# Cox6a2, Cytochrome c oxidase subunit 6A2, mitochondrial in Rattus norvegicus

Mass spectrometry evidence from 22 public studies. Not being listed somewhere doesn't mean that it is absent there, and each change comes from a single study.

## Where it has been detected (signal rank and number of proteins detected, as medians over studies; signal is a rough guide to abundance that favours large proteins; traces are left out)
* left ventricle | no. 500 of 5400 (1 study)
* right ventricle | no. 600 of 3200 (2 studies, 320 to 870)
* heart | no. 530 of 2100 (11 studies, middle half 280 to 860)
* right atrium | no. 910 of 5700 (1 study)
* heart left ventricle | no. 710 of 3300 (5 studies, 88 to 1500)
* muscle | no. 530 of 1400 (1 study)
* left atrium | no. 1300 of 5600 (1 study)
* heart ventricle | no. 890 of 2100 (1 study)

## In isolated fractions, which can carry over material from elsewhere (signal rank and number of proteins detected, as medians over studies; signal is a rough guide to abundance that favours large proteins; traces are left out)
* right ventricle, mitochondria | no. 740 of 2500 (1 study)

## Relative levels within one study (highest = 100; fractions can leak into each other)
* heart 100, skeletal muscle 34

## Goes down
* Tbx18 transduction vs GFP transduction, in neonatal rat ventricular myocytes in culture: 1.7-fold (n=5)

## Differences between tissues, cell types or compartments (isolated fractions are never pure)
* left atrium vs left ventricle, in heart tissue of rats: 4.6-fold lower (n=3)
* skeletal muscle vs liver, both fresh frozen, in Rattus norvegicus: quantified only in muscle frozen (n=4)
* skeletal muscle vs heart, in Rattus norvegicus: 2.3-fold lower (n=8, technical repeats)